# Staphylococcus aureus splA – Serine protease SplA

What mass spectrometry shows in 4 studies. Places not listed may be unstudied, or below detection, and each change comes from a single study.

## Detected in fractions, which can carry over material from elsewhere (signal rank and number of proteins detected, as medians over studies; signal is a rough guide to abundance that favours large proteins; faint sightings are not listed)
  cultured cells, culture medium  #59 of 500 (3 studies, 32 to 170)

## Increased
  6 h vs 3 h of growth — secreted proteins from Staphylococcus aureus USA300 LAC cultures grown in TSB — 16-fold (n=4)
  16 h vs 3 h of growth — secreted proteins from Staphylococcus aureus USA300 LAC cultures grown in TSB — 7.8-fold (n=4)

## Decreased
  xdrA mutant vs wild type, mid-exponential phase (5 h) — secreted proteins (TCA-precipitated culture supernatant) of Staphylococcus aureus USA300 LAC grown in TSB for 5 h — 2.2-fold (n=3)
  SS1045B (0.5 uM, 18 h) vs DMSO vehicle — culture supernatant (secretome) of methicillin-resistant Staphylococcus aureus MRSA-1369 grown in chemically defined medium — 2.6-fold (n=3)